Oryza sativa CIN1, Beta-fructofuranosidase, insoluble isoenzyme 1

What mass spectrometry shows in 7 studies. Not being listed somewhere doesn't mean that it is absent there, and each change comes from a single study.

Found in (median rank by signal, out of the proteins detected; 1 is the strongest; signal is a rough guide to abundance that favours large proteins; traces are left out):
* leaf (Oryza sativa with Magnaporthe oryzae) — no. 200 of 2300 (1 study)
* leaf — no. 780 of 6200 (5 studies, 450 to 1900)
* seedling — no. 1000 of 4200 (1 study)
* shoot (Oryza sativa with Rhizoctonia solani) — no. 1600 of 4300 (1 study)
* shoot — no. 1700 of 4300 (1 study)